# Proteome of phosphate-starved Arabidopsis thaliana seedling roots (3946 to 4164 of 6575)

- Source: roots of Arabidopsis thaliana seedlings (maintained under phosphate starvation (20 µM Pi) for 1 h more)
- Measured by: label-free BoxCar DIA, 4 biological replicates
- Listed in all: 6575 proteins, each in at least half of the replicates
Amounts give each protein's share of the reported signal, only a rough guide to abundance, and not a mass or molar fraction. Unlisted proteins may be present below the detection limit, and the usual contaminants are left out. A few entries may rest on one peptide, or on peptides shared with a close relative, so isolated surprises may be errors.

| rank | gene | protein | amount (ppm) | detected in |
| --- | --- | --- | --- | --- |
| 3946 | NOP5-2 | Probable nucleolar protein 5-2 | 19 | 4/4 |
| 3947 | TIM17-2 | Mitochondrial import inner membrane translocase subunit TIM17-2 | 19 | 4/4 |
| 3948 | MIP3 | Sec1 family domain-containing protein MIP3 | 19 | 4/4 |
| 3949 | AT5G62350.1 |  | 19 | 4/4 |
| 3950 | TGD2 | Protein TRIGALACTOSYLDIACYLGLYCEROL 2, chloroplastic | 19 | 4/4 |
| 3951 | At2g01190 | AT2G01190 protein | 19 | 4/4 |
| 3952 | DSK2B | Ubiquitin domain-containing protein DSK2b | 19 | 4/4 |
| 3953 | At1g51060/At4g27230/RAT5 | Probable histone H2A.1 | 19 | 4/4 |
| 3954 | At1g27752 | Ubiquitin system component Cue protein | 19 | 4/4 |
| 3955 | SDH2-2 | Succinate dehydrogenase [ubiquinone] iron-sulfur subunit 2, mitochondrial | 19 | 4/4 |
| 3956 | AL6 | PHD finger protein ALFIN-LIKE 6 | 19 | 4/4 |
| 3957 | EPSIN2 | Clathrin interactor EPSIN 2 | 19 | 4/4 |
| 3958 | PFK7 | ATP-dependent 6-phosphofructokinase 7 | 19 | 4/4 |
| 3959 | WLIM1 | LIM domain-containing protein WLIM1 | 19 | 4/4 |
| 3960 | At3g06770 | Pectin lyase-like superfamily protein | 19 | 4/4 |
| 3961 | At3g55800 | Sedoheptulose-1,7-bisphosphatase, chloroplastic | 19 | 4/4 |
| 3962 | CHLP | Geranylgeranyl diphosphate reductase, chloroplastic | 19 | 4/4 |
| 3963 | SBT3.13 | Subtilisin-like protease SBT3.13 | 19 | 4/4 |
| 3964 | UCRY | Cytochrome b-c1 complex subunit 10, mitochondrial | 19 | 4/4 |
| 3965 | At5g22480 | Zinc finger ZPR1-type domain-containing protein | 19 | 4/4 |
| 3966 | PSD3 | Phosphatidylserine decarboxylase proenzyme 3 | 19 | 4/4 |
| 3967 | SEU | Transcriptional corepressor SEUSS | 19 | 4/4 |
| 3968 | AHA3 | ATPase 3, plasma membrane-type | 19 | 4/4 |
| 3969 | COX15 | Heme A synthase COX15 | 19 | 4/4 |
| 3970 | RPS9 | Small ribosomal subunit protein uS9c | 19 | 3/4 |
| 3971 | FTSH5 | ATP-dependent zinc metalloprotease FTSH 5, chloroplastic | 19 | 4/4 |
| 3972 | At3g47560 | Alpha/beta-Hydrolases superfamily protein | 19 | 3/4 |
| 3973 | PP2A1 | Protein PHLOEM PROTEIN 2-LIKE A1 | 19 | 3/4 |
| 3974 | NAP1 | Protein NAP1 | 19 | 4/4 |
| 3975 | ICMEL1 | Probable isoprenylcysteine alpha-carbonyl methylesterase ICMEL1 | 19 | 4/4 |
| 3976 | SECA2 | Protein translocase subunit SECA2, chloroplastic | 19 | 4/4 |
| 3977 | INVB | Probable alkaline/neutral invertase B | 19 | 4/4 |
| 3978 | HPAT2 | Hydroxyproline O-arabinosyltransferase 2 | 19 | 4/4 |
| 3979 | TTG1 | Protein TRANSPARENT TESTA GLABRA 1 | 19 | 4/4 |
| 3980 | BXL4 | Beta-D-xylosidase 4 | 19 | 4/4 |
| 3981 | GLCNAC1PUT2 | UDP-N-acetylglucosamine diphosphorylase 2 | 19 | 4/4 |
| 3982 | KAPP | Protein phosphatase 2C 70 | 19 | 4/4 |
| 3983 | AT1G42470.1 |  | 19 | 4/4 |
| 3984 | GLDH | L-galactono-1,4-lactone dehydrogenase, mitochondrial | 19 | 4/4 |
| 3985 | PAP4 | Purple acid phosphatase 4 | 19 | 4/4 |
| 3986 | CSD2 | Superoxide dismutase [Cu-Zn] 2, chloroplastic | 19 | 4/4 |
| 3987 | At1g33490 | E3 ubiquitin-protein ligase | 19 | 4/4 |
| 3988 | At3g12300 | BUG22 | 19 | 4/4 |
| 3989 | TOC120 | Translocase of chloroplast 120, chloroplastic | 19 | 3/4 |
| 3990 | AAE13 | Malonate--CoA ligase | 19 | 4/4 |
| 3991 | ASN3 | Asparagine synthetase [glutamine-hydrolyzing] 3 | 19 | 4/4 |
| 3992 | SBE2.2 | 1,4-alpha-glucan-branching enzyme 2-2, chloroplastic/amyloplastic | 19 | 4/4 |
| 3993 | At3g47200 | UPF0481 protein At3g47200 | 19 | 4/4 |
| 3994 | At1g20970 | Calponin-like domain protein | 19 | 4/4 |
| 3995 | PUB4 | U-box domain-containing protein 4 | 19 | 4/4 |
| 3996 | CPK1 | Calcium-dependent protein kinase 1 | 19 | 4/4 |
| 3997 | PAL2 | Phenylalanine ammonia-lyase 2 | 19 | 4/4 |
| 3998 | At2g23090 | Uncharacterized protein At2g23090 | 19 | 4/4 |
| 3999 | CSLA14 | Probable glucomannan 4-beta-mannosyltransferase 14 | 19 | 4/4 |
| 4000 | CXE6 | Probable carboxylesterase 6 | 19 | 4/4 |
| 4001 | At1g24050 | At1g24050/T23E23_11 | 19 | 4/4 |
| 4002 | At4g31460 | Large ribosomal subunit protein bL28m | 19 | 4/4 |
| 4003 | PTAC2 | Pentatricopeptide repeat-containing protein At1g74850, chloroplastic | 19 | 3/4 |
| 4004 | At1g26460 | Pentatricopeptide repeat-containing protein At1g26460, mitochondrial | 19 | 4/4 |
| 4005 | NUP160 | Nuclear pore complex protein NUP160 | 19 | 4/4 |
| 4006 | PVA12 | Vesicle-associated protein 1-2 | 19 | 4/4 |
| 4007 | At3g48380 | Probable Ufm1-specific protease | 19 | 4/4 |
| 4008 | At3g23620 | Ribosome production factor 2 homolog | 19 | 4/4 |
| 4009 | AT5G40490.1 |  | 19 | 4/4 |
| 4010 | PYRR | Riboflavin biosynthesis protein PYRR, chloroplastic | 19 | 4/4 |
| 4011 | NOC3 | Nucleolar complex-associated protein 3 | 19 | 4/4 |
| 4012 | At4g35335 | CMP-sialic acid transporter 4 | 19 | 4/4 |
| 4013 | JMJ30 | Lysine-specific demethylase JMJ30 | 19 | 4/4 |
| 4014 | KIN11 | SNF1-related protein kinase catalytic subunit alpha KIN11 | 19 | 4/4 |
| 4015 | DWA2 | WD repeat-containing protein DWA2 | 19 | 4/4 |
| 4016 | At3g45770 | Enoyl-[acyl-carrier-protein] reductase, mitochondrial | 19 | 4/4 |
| 4017 | PCBER1 | Phenylcoumaran benzylic ether reductase 1 | 19 | 4/4 |
| 4018 | GSTF4 | Glutathione S-transferase F4 | 19 | 4/4 |
| 4019 | At4g16800 | Probable enoyl-CoA hydratase 2, mitochondrial | 19 | 4/4 |
| 4020 | AKR4C9 | NADPH-dependent aldo-keto reductase, chloroplastic | 19 | 3/4 |
| 4021 | CAMTA3 | Calmodulin-binding transcription activator 3 | 19 | 4/4 |
| 4022 | At1g04780 | (thale cress) hypothetical protein | 19 | 4/4 |
| 4023 | At3g18580 | (thale cress) hypothetical protein | 19 | 4/4 |
| 4024 | GSTU24 | Glutathione S-transferase U24 | 19 | 4/4 |
| 4025 | TRXM2 | Thioredoxin M2, chloroplastic | 19 | 4/4 |
| 4026 | MEFG1 | Elongation factor G-1, mitochondrial | 19 | 4/4 |
| 4027 | At5g41770 | Crooked neck protein, putative / cell cycle protein | 19 | 4/4 |
| 4028 | At5g23400 | (thale cress) hypothetical protein | 19 | 4/4 |
| 4029 | SMU1 | Suppressor of mec-8 and unc-52 protein homolog 1 | 19 | 3/4 |
| 4030 | PATL6 | Patellin-6 | 19 | 4/4 |
| 4031 | At4g38760 | Uncharacterized protein AT4g38760 | 19 | 4/4 |
| 4032 | HEMA1 | Glutamyl-tRNA reductase 1, chloroplastic | 19 | 4/4 |
| 4033 | UGT84A2 | UDP-glycosyltransferase 84A2 | 19 | 4/4 |
| 4034 | MAG5 | Protein transport protein SEC16A homolog | 19 | 4/4 |
| 4035 | IQM1 | IQ domain-containing protein IQM1 | 19 | 4/4 |
| 4036 | CLPR4 | ATP-dependent Clp protease proteolytic subunit-related protein 4, chloroplastic | 18 | 4/4 |
| 4037 | ATG8A | Autophagy-related protein 8a | 18 | 4/4 |
| 4038 | At1g19430 | Probable methyltransferase PMT28 | 18 | 4/4 |
| 4039 | SPT16 | FACT complex subunit SPT16 | 18 | 4/4 |
| 4040 | At3g25150 | AT3g25150/MJL12_9 | 18 | 4/4 |
| 4041 | IP5P15 | Type II inositol polyphosphate 5-phosphatase 15 | 18 | 4/4 |
| 4042 | At2g27680 | At2g27680/F15K20.22 | 18 | 4/4 |
| 4043 | ITPK1 | Inositol-tetrakisphosphate 1-kinase 1 | 18 | 4/4 |
| 4044 | DCAF1 | DDB1- and CUL4-associated factor homolog 1 | 18 | 4/4 |
| 4045 | COG3 | Conserved oligomeric Golgi complex subunit 3 | 18 | 4/4 |
| 4046 | RALFL34 | Protein RALF-like 34 | 18 | 4/4 |
| 4047 | PTAC16 | Protein PLASTID TRANSCRIPTIONALLY ACTIVE 16, chloroplastic | 18 | 4/4 |
| 4048 | ARP7 | Actin-related protein 7 | 18 | 4/4 |
| 4049 | RGGB | RGG repeats nuclear RNA binding protein B | 18 | 4/4 |
| 4050 | HHP4/HHP5 | Heptahelical transmembrane protein 4 | 18 | 4/4 |
| 4051 | PAL4 | Phenylalanine ammonia-lyase 4 | 18 | 4/4 |
| 4052 | FTRC | Ferredoxin-thioredoxin reductase catalytic chain, chloroplastic | 18 | 4/4 |
| 4053 | At3g23450 | Uncharacterized protein At3g23450 | 18 | 3/4 |
| 4054 | ADF8 | Actin-depolymerizing factor 8 | 18 | 4/4 |
| 4055 | At1g19480 | HhH-GPD domain-containing protein | 18 | 4/4 |
| 4056 | GTG1/GTG2 | GPCR-type G protein 1 | 18 | 4/4 |
| 4057 | ICP55 | Intermediate cleaving peptidase 55, mitochondrial | 18 | 4/4 |
| 4058 | At1g02360 | Glycoside hydrolase family 19 catalytic domain-containing protein | 18 | 4/4 |
| 4059 | COB | Protein COBRA | 18 | 4/4 |
| 4060 | PGM48 | Plastoglobule-localized metallopeptidase 48, chloroplastic | 18 | 4/4 |
| 4061 | At1g67350 | At1g67350 | 18 | 4/4 |
| 4062 | At5g08180 | H/ACA ribonucleoprotein complex subunit 2-like protein | 18 | 4/4 |
| 4063 | At3g04780 | PITH domain-containing protein At3g04780 | 18 | 4/4 |
| 4064 | At5g06360 | Ribosome biogenesis protein NSA2 homolog | 18 | 4/4 |
| 4065 | At1g67180 | RING-type E3 ubiquitin transferase BRCA1 | 18 | 4/4 |
| 4066 | BRIX1-2 | Ribosome biogenesis protein BRX1 homolog 2 | 18 | 4/4 |
| 4067 | At3g62240 | Putative zinc-finger protein | 18 | 4/4 |
| 4068 | AT5G10700.1 |  | 18 | 4/4 |
| 4069 | At1g04850 | UBA domain-containing protein | 18 | 4/4 |
| 4070 | UGT72B3 | UDP-glycosyltransferase 72B3 | 18 | 3/4 |
| 4071 | GATB | Glutamyl-tRNA(Gln) amidotransferase subunit B, chloroplastic/mitochondrial | 18 | 4/4 |
| 4072 | CSLE1 | Cellulose synthase-like protein E1 | 18 | 4/4 |
| 4073 | TPS13 | (Z)-gamma-bisabolene synthase 2 | 18 | 4/4 |
| 4074 | At5g57460 | AT5G57460 protein | 18 | 4/4 |
| 4075 | NRPB1 | DNA-directed RNA polymerase II subunit RPB1 | 18 | 4/4 |
| 4076 | CXE12 | Probable carboxylesterase 12 | 18 | 4/4 |
| 4077 | ISA3 | Isoamylase 3, chloroplastic | 18 | 4/4 |
| 4078 | At3g22845 | Transmembrane emp24 domain-containing protein p24beta3 | 18 | 4/4 |
| 4079 | At2g32600 | At2g32600/T26B15.16 | 18 | 4/4 |
| 4080 | At1g64840 | F-box/kelch-repeat protein At1g64840 | 18 | 4/4 |
| 4081 | CRRSP55 | Cysteine-rich repeat secretory protein 55 | 18 | 4/4 |
| 4082 | CYP38 | Peptidyl-prolyl cis-trans isomerase CYP38, chloroplastic | 18 | 3/4 |
| 4083 | At5g20600 | AT5g20600/F7C8_190 | 18 | 4/4 |
| 4084 | At4g33760 | Aspartate--tRNA ligase, chloroplastic/mitochondrial | 18 | 4/4 |
| 4085 | UGT74D1 | UDP-glycosyltransferase 74D1 | 18 | 4/4 |
| 4086 | SULTR1;2 | Sulfate transporter 1.2 | 18 | 3/4 |
| 4087 | YKT62 | VAMP-like protein YKT62 | 18 | 4/4 |
| 4088 | PFD4 | Prefoldin subunit 4 | 18 | 4/4 |
| 4089 | FTA | Protein farnesyltransferase/geranylgeranyltransferase type-1 subunit alpha | 18 | 4/4 |
| 4090 | At5g12950 | Proline-tRNA ligase (DUF1680) | 18 | 4/4 |
| 4091 | At1g78490 | CYP708A3 | 18 | 3/4 |
| 4092 | EXPA3 | Expansin-A3 | 18 | 4/4 |
| 4093 | AT5G38340.1 |  | 18 | 4/4 |
| 4094 | At3g26410 | Uncharacterized protein At3g26410 | 18 | 4/4 |
| 4095 | TRM112A | Multifunctional methyltransferase subunit TRM112 homolog A | 18 | 3/4 |
| 4096 | At4g08690 | (thale cress) hypothetical protein | 18 | 4/4 |
| 4097 | UUAT1 | UDP-URONIC ACID TRANSPORTER 1 | 18 | 4/4 |
| 4098 | WHY1 | Single-stranded DNA-binding protein WHY1, chloroplastic | 18 | 4/4 |
| 4099 | SYP51 | Syntaxin-51 | 18 | 4/4 |
| 4100 | PRT6 | E3 ubiquitin-protein ligase PRT6 | 18 | 4/4 |
| 4101 | PSD | Exportin-T | 18 | 4/4 |
| 4102 | At1g14300 | Protein HGH1 homolog | 18 | 4/4 |
| 4103 | HIRD11 | Dehydrin HIRD11 | 18 | 4/4 |
| 4104 | At1g06960/U2B'' | U2 small nuclear ribonucleoprotein B'' 2 | 18 | 4/4 |
| 4105 | At1g30070 | Calcyclin-binding protein | 18 | 4/4 |
| 4106 | AGD14 | Probable ADP-ribosylation factor GTPase-activating protein AGD14 | 18 | 4/4 |
| 4107 | PAP10 | Purple acid phosphatase 10 | 18 | 4/4 |
| 4108 | RH32 | DEAD-box ATP-dependent RNA helicase 32 | 18 | 4/4 |
| 4109 | At5g44820 | Nucleotide-diphospho-sugar transferase domain-containing protein | 18 | 4/4 |
| 4110 | SCPL26 | Serine carboxypeptidase-like 26 | 18 | 4/4 |
| 4111 | REM1.4 | Remorin 1.4 | 18 | 4/4 |
| 4112 | At3g55290 | (thale cress) hypothetical protein | 18 | 4/4 |
| 4113 | TOM2AH2 | Tetraspanin-18 | 18 | 4/4 |
| 4114 | AT5G43100.1 |  | 18 | 4/4 |
| 4115 | At1g53440 | Probable LRR receptor-like serine/threonine-protein kinase At1g53440 | 17 | 4/4 |
| 4116 | LSH9 | Protein LIGHT-DEPENDENT SHORT HYPOCOTYLS 9 | 17 | 4/4 |
| 4117 | AT3G20960.1 |  | 17 | 4/4 |
| 4118 | FLAP1 | FLUCTUATING-LIGHT-ACCLIMATION protein 1, chloroplastic | 17 | 4/4 |
| 4119 | At1g21080 | At1g21080/T22I11_9 | 17 | 4/4 |
| 4120 | AT3G09690.1 |  | 17 | 4/4 |
| 4121 | NIFS1 | Cysteine desulfurase, mitochondrial | 17 | 4/4 |
| 4122 | At5g03430 | FAD synthase | 17 | 4/4 |
| 4123 | RACK1C | Small ribosomal subunit protein RACK1x | 17 | 4/4 |
| 4124 | At1g15480 | Pentatricopeptide repeat-containing protein At1g15480, mitochondrial | 17 | 4/4 |
| 4125 | RABG2 | Ras-related protein RABG2 | 17 | 4/4 |
| 4126 | OS9 | Protein OS-9 homolog | 17 | 4/4 |
| 4127 | At2g37400 | Uncharacterized protein | 17 | 4/4 |
| 4128 | LOX2 | Lipoxygenase 2, chloroplastic | 17 | 4/4 |
| 4129 | UGT76C3 | UDP-glycosyltransferase 76C3 | 17 | 4/4 |
| 4130 | ELP4 | Elongator complex protein 4 | 17 | 4/4 |
| 4131 | RNU1 | U1 small nuclear ribonucleoprotein 70 kDa | 17 | 4/4 |
| 4132 | AT3G05090.1 |  | 17 | 4/4 |
| 4133 | PI4KA1 | Phosphatidylinositol 4-kinase alpha 1 | 17 | 4/4 |
| 4134 | At3g21540 | Putative WD-repeat protein | 17 | 4/4 |
| 4135 | GXM2 | Glucuronoxylan 4-O-methyltransferase 2 | 17 | 4/4 |
| 4136 | MEB1 | Membrane protein of ER body 1 | 17 | 4/4 |
| 4137 | NPF8.5 | Protein NRT1/ PTR FAMILY 8.5 | 17 | 4/4 |
| 4138 | At2g37020 | Translin family protein | 17 | 4/4 |
| 4139 | At5g05670 | Signal recognition particle receptor subunit beta | 17 | 4/4 |
| 4140 | At5g08440 | Transmembrane protein | 17 | 3/4 |
| 4141 | At1g75680 | Endoglucanase 10 | 17 | 4/4 |
| 4142 | CYP86A2 | Cytochrome P450 86A2 | 17 | 3/4 |
| 4143 | At4g37550 | Acetamidase/Formamidase family protein | 17 | 4/4 |
| 4144 | PRMT10 | Protein arginine N-methyltransferase PRMT10 | 17 | 4/4 |
| 4145 | PRS2 | Ribose-phosphate pyrophosphokinase 2, chloroplastic | 17 | 4/4 |
| 4146 | At2g25730 | Zinc finger FYVE domain protein | 17 | 4/4 |
| 4147 | At5g15810 | tRNA (guanine(26)-N(2))-dimethyltransferase 1 | 17 | 4/4 |
| 4148 | EMB2768 | Tyrosine--tRNA ligase, chloroplastic/mitochondrial | 17 | 4/4 |
| 4149 | FKBP15-1 | Peptidyl-prolyl cis-trans isomerase FKBP15-1 | 17 | 4/4 |
| 4150 | SCYL2B | SCY1-like protein 2 B | 17 | 4/4 |
| 4151 | RAF1.2 | Rubisco accumulation factor 1.2, chloroplastic | 17 | 3/4 |
| 4152 | UBA2C | UBP1-associated protein 2C | 17 | 4/4 |
| 4153 | At4g27680 | 26S proteasome regulatory particle chain RPT6-like protein | 17 | 4/4 |
| 4154 | HS1 | Stress-response A/B barrel domain-containing protein HS1 | 17 | 4/4 |
| 4155 | At1g80890 | (thale cress) hypothetical protein | 17 | 4/4 |
| 4156 | At5g20550 | (thale cress) hypothetical protein | 17 | 4/4 |
| 4157 | At1g30440 | BTB/POZ domain-containing protein At1g30440 | 17 | 4/4 |
| 4158 | At1g17620 | (thale cress) hypothetical protein | 17 | 4/4 |
| 4159 | FLA18 | Fasciclin-like arabinogalactan protein 18 | 17 | 3/4 |
| 4160 | ATG16 | Autophagy-related protein 16 | 17 | 4/4 |
| 4161 | At4g02360 | T14P8.17 | 17 | 4/4 |
| 4162 | At2g20940 | DUF1279 domain-containing protein | 17 | 4/4 |
| 4163 | GULLO3 | L-gulonolactone oxidase 3 | 17 | 4/4 |
| 4164 | GEM | GLABRA2 expression modulator | 17 | 4/4 |